Metabolites in the hippocampus of postnatal day 15 control mice (negative ion mode)

The right hippocampus was dissected from 15-day-old control littermates in a line carrying a microglia-targeted, tamoxifen-inducible Cre (Cx3cr1-CreERT2) and a floxed MCT4 lactate transporter gene. Controls did not delete MCT4. The whole litter received tamoxifen at postnatal days 6 and 8, and mice were perfused with cold buffer before collection. Tissue was extracted in cold methanol, acetonitrile and water, and measured by untargeted LC-MS in negative ion mode.

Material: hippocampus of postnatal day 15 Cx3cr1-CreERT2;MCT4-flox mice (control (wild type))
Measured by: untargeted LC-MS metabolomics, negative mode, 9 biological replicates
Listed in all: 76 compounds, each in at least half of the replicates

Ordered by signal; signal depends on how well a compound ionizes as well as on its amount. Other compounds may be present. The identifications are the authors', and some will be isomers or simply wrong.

Taurine; Lactic acid; Palmitic acid; Malic acid; Phosphoethanolamine; Glucose; FA 20:4; Ascorbic acid; FA 18:1; trans-4-Hydroxyproline; Stearic acid; Pyrophosphate; Citric acid; Ribose 1-phosphate; Dehydroascorbic acid; Docosahexaenoic acid; UMP; N-Acetylneuraminic acid; 5,6-Dihydrothymine; Fumaric acid; UDP-glucose; UDP-N-acetylglucosamine; Linoleic acid; Myristic acid.
Pyruvic acid; Succinic acid; 2-Hydroxyglutaric acid or Citramalic acid; Xanthine; 2-Oxoglutaric acid; Allantoin; Quinolinic acid; Dihomo-gamma-linolenic acid; Caproic acid; Lauric acid; UDP; Mannitol; Carnosine; ADP; Glycerol 3-phosphate; Homocarnosine; Docosapentaenoic acid; CMP-N-acetylneuraminic acid; S-Glutathionylcysteine; 5-Hydroxyindoleacetic acid; Arabitol; Butyric acid; 3-Phosphonooxypyruvic acid; Erythrose 4-phosphate.
Glucosamine 1-phosphate; gamma-Glutamyltaurine; FA 18:3; Thymidine; Ribose; FA 14:1; Bis-gamma-glutamylcystine; 2-Phosphoglyceric acid or 3-Phosphoglyceric acid; Uric acid; EPA; gamma-Glutamylalanine; dCMP; N-Acetylornithine; Fructose 1,6-bisphosphate; Adenine; S1P; Maltose; CDP-choline; cAMP; Pyridoxamine 5'-phosphate; 2-Oxoglutaramic acid; N-Methylethanolamine phosphate; Pantetheine; 1,3-Bisphosphoglyceric acid.
4-Acetamidobutanoic acid; dTMP; 2',3'-Cyclic CMP; ATP.

Taurine and lactic acid lead by a wide margin, which fits a young brain, where taurine is very abundant and lactate is known to be high in the perinatal period. Free fatty acids, including arachidonic (FA 20:4) and docosahexaenoic acid, along with ascorbate and TCA cycle acids such as malate and citrate, make up much of the rest of the top. Lactate and free fatty acids can rise quickly after death, so their levels partly reflect how fast the tissue was frozen.